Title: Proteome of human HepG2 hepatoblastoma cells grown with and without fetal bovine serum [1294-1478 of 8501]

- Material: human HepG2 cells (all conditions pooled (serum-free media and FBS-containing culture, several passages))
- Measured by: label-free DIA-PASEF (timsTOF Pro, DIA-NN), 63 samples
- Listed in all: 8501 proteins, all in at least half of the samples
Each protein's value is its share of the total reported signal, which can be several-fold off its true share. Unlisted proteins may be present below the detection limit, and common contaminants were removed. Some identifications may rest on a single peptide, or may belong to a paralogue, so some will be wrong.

- TRMT112 [Q9UI30]  0.016%
- TP53I3 [Q53FA7]  0.016%
- GNAI2 [P04899]  0.016%
- DYNC1LI2 [O43237]  0.016%
- PDCD6IP [Q8WUM4]  0.016%
- GNAI3 [P08754]  0.016%
- AK1 [P00568]  0.016%
- PFDN2 [Q9UHV9]  0.016%
- HGD [Q93099]  0.016%
- DDX46 [Q7L014]  0.016%
- MTAP [Q13126]  0.016%
- GET3 [O43681]  0.016%
- PPIG [Q13427]  0.016%
- FKBP11 [Q9NYL4]  0.016%
- MESD [Q14696]  0.016%
- MRPL44 [Q9H9J2]  0.016%
- COLGALT1 [Q8NBJ5]  0.016%
- MYO1D [O94832]  0.016%
- RANBP2 [P49792]  0.016%
- PPP2R5D [Q14738]  0.016%
- ATP6V1E1 [P36543]  0.016%
- JAGN1 [Q8N5M9]  0.016%
- QDPR [P09417]  0.016%
- CADM1 [Q9BY67]  0.016%
- TOMM20 [Q15388]  0.016%
- PRKAR1A [P10644]  0.016%
- BLMH [Q13867]  0.016%
- EIF4H [Q15056]  0.016%
- TPR [P12270]  0.016%
- GNS [P15586]  0.016%
- DRG1 [Q9Y295]  0.016%
- MRPS28 [Q9Y2Q9]  0.016%
- YWHAH [Q04917]  0.016%
- FKBP5 [Q13451]  0.016%
- ADK [P55263]  0.016%
- MRPS6 [P82932]  0.016%
- TMEM214 [Q6NUQ4]  0.016%
- ARGLU1 [Q9NWB6]  0.016%
- VKORC1 [Q9BQB6]  0.016%
- NRAS [P01111]  0.016%
- PSPC1 [Q8WXF1]  0.016%
- LARS1 [Q9P2J5]  0.016%
- MRPS25 [P82663]  0.016%
- NEDD8 [Q15843]  0.016%
- NOLC1 [Q14978]  0.016%
- REL [Q04864]  0.016%
- MRPL39 [Q9NYK5]  0.016%
- COX20 [Q5RI15]  0.016%
- SAMHD1 [Q9Y3Z3]  0.016%
- RAD50 [Q92878]  0.016%
- ELOC [Q15369]  0.016%
- SCARB1 [Q8WTV0]  0.016%
- HDAC2 [Q92769]  0.016%
- DNAJC11 [Q9NVH1]  0.016%
- MRPS27 [Q92552]  0.016%
- NDUFB1 [O75438]  0.016%
- CRIP2 [P52943]  0.016%
- NDUFS6 [O75380]  0.016%
- BTF3 [P20290]  0.016%
- DDX49 [Q9Y6V7]  0.016%
- EIF4E [P06730]  0.016%
- UFL1 [O94874]  0.016%
- ACSL5 [Q9ULC5]  0.016%
- TM9SF2 [Q99805]  0.016%
- SEC63 [Q9UGP8]  0.016%
- CSRP1 [P21291]  0.016%
- CIAPIN1 [Q6FI81]  0.016%
- TTC28 [Q96AY4]  0.015%
- ATAD3A [Q9NVI7]  0.015%
- C2orf72 [A6NCS6]  0.015%
- MMAB [Q96EY8]  0.015%
- STARD10 [Q9Y365]  0.015%
- TCEA1 [P23193]  0.015%
- ACO1 [P21399]  0.015%
- MIX23 [Q4VC31]  0.015%
- MT-ND3 [P03897]  0.015%
- ADAR [P55265]  0.015%
- NOC2L [Q9Y3T9]  0.015%
- IER3IP1 [Q9Y5U9]  0.015%
- TUBB2A [Q13885]  0.015%
- PSIP1 [O75475]  0.015%
- TST [Q16762]  0.015%
- COASY [Q13057]  0.015%
- HMGCS2 [P54868]  0.015%
- ETHE1 [O95571]  0.015%
- UBE2M [P61081]  0.015%
- WARS1 [P23381]  0.015%
- PLS3 [P13797]  0.015%
- LYPLA2 [O95372]  0.015%
- NCLN [Q969V3]  0.015%
- MRPL38 [Q96DV4]  0.015%
- RAB5IF [Q9BUV8]  0.015%
- ENO2 [P09104]  0.015%
- CHD4 [Q14839]  0.015%
- FARSA [Q9Y285]  0.015%
- CNN3 [Q15417]  0.015%
- HARS1 [P12081]  0.015%
- RPA1 [P27694]  0.015%
- SEC24A [O95486]  0.015%
- YWHAG [P61981]  0.015%
- CDH2 [P19022]  0.015%
- EIF3I [Q13347]  0.015%
- EIF2A [Q9BY44]  0.015%
- MTA2 [O94776]  0.015%
- EPCAM [P16422]  0.015%
- LRRC47 [Q8N1G4]  0.015%
- ECHDC1 [Q9NTX5]  0.015%
- C4A [P0C0L4]  0.015%
- PRORP [O15091]  0.015%
- RANGAP1 [P46060]  0.015%
- ELOB [Q15370]  0.015%
- USP10 [Q14694]  0.015%
- DHRS4 [Q9BTZ2]  0.015%
- SCCPDH [Q8NBX0]  0.015%
- YIPF4 [Q9BSR8]  0.015%
- CTBP1 [Q13363]  0.015%
- ITPR2 [Q14571]  0.015%
- RRP12 [Q5JTH9]  0.015%
- EIF4G2 [P78344]  0.015%
- HLA-A [P04439]  0.015%
- LSM12 [Q3MHD2]  0.015%
- NDRG3 [Q9UGV2]  0.015%
- ISOC1 [Q96CN7]  0.015%
- PPP1CB [P62140]  0.015%
- LAD1 [O00515]  0.015%
- FAM136A [Q96C01]  0.015%
- PAK2 [Q13177]  0.015%
- TJP2 [Q9UDY2]  0.015%
- CPD [O75976]  0.015%
- NDUFB2 [O95178]  0.015%
- SET [Q01105]  0.015%
- DUSP3 [P51452]  0.015%
- FUBP3 [Q96I24]  0.015%
- XRN2 [Q9H0D6]  0.015%
- NOMO2 [Q5JPE7]  0.015%
- IQGAP1 [P46940]  0.015%
- TTLL12 [Q14166]  0.015%
- RFC5 [P40937]  0.015%
- MRPL34 [Q9BQ48]  0.015%
- MRPS10 [P82664]  0.015%
- SART3 [Q15020]  0.015%
- BAG2 [O95816]  0.015%
- CARS1 [P49589]  0.015%
- IGSF1 [Q8N6C5]  0.015%
- C11orf54 [Q9H0W9]  0.015%
- CAMK2D [Q13557]  0.015%
- CSNK2B [P67870]  0.015%
- NXF1 [Q9UBU9]  0.015%
- EIF1 [P41567]  0.015%
- MRPL3 [P09001]  0.015%
- WDR18 [Q9BV38]  0.015%
- PES1 [O00541]  0.015%
- NOL9 [Q5SY16]  0.015%
- CDV3 [Q9UKY7]  0.015%
- EXOSC5 [Q9NQT4]  0.015%
- NTMT1 [Q9BV86]  0.015%
- RCN1 [Q15293]  0.015%
- MTREX [P42285]  0.015%
- CHMP1A [Q9HD42]  0.015%
- SEC23IP [Q9Y6Y8]  0.014%
- SAR1B [Q9Y6B6]  0.014%
- PTCD3 [Q96EY7]  0.014%
- DDX19A [Q9NUU7]  0.014%
- C8orf82 [Q6P1X6]  0.014%
- FTCD [O95954]  0.014%
- COX6B1 [P14854]  0.014%
- CHDH [Q8NE62]  0.014%
- AMPD2 [Q01433]  0.014%
- GPATCH8 [Q9UKJ3]  0.014%
- RBM3 [P98179]  0.014%
- P4HA1 [P13674]  0.014%
- LEMD2 [Q8NC56]  0.014%
- AGK [Q53H12]  0.014%
- ABHD10 [Q9NUJ1]  0.014%
- QTRT1 [Q9BXR0]  0.014%
- SDC1 [P18827]  0.014%
- RBM12 [Q9NTZ6]  0.014%
- CSTF3 [Q12996]  0.014%
- TPMT [P51580]  0.014%
- RETREG3 [Q86VR2]  0.014%
- DUT [P33316]  0.014%
- DCAF1 [Q9Y4B6]  0.014%
- SH3GL1 [Q99961]  0.014%
- SQLE [Q14534]  0.014%
- VPS35 [Q96QK1]  0.014%